# Taf2 (Transcription initiation factor TFIID subunit 2) in Rattus norvegicus

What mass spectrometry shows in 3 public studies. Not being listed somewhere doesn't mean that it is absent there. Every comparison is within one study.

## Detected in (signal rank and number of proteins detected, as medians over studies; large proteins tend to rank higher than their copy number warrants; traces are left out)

- heart primordium: no. 4200 of 7200 (1 study)
- primitive heart tube: no. 4800 of 7100 (1 study)
- INS-1E cells: no. 6100 of 10000 (1 study)

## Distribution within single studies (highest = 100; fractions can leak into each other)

- fractions of INS-1E cells: nucleus 100, membranes 46, whole 22, cytoplasm 9

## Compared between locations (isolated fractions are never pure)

- Rattus norvegicus INS-1E cells; membrane fraction vs total lysate: 1.7-fold higher (n=3)
- Rattus norvegicus INS-1E cells; nucleus vs total lysate: 4.2-fold higher (n=3)

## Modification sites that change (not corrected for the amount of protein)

- S1189 phosphorylation (F1LNY6): kidney of Wistar rats; cyclosporine A (3 days) vs saline vehicle: 1.4-fold higher (n=4)